# L51_S25_CI-B8 domain-containing protein (MRPL43) in Gallus gallus

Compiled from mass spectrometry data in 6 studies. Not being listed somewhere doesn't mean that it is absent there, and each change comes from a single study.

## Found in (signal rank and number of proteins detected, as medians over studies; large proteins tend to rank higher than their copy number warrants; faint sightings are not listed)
liver | #1700 of 5300 (1 study)
midbrain | #2000 of 5800 (1 study)
chondrogenic micromass culture | #2600 of 5900 (1 study)
DT40 cells | #2400 of 4100 (1 study)
brain | #3500 of 6300 (1 study)

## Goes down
chondrogenic micromass cultures from chicken embryonic limb bud chondroprogenitor cells; day 15 vs day 1 of chondrogenic culture: 2.1× (n=3)

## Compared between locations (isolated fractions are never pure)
Gallus gallus embryo cells; migrasomes (trypsin) vs cell body: 2× higher (n=2)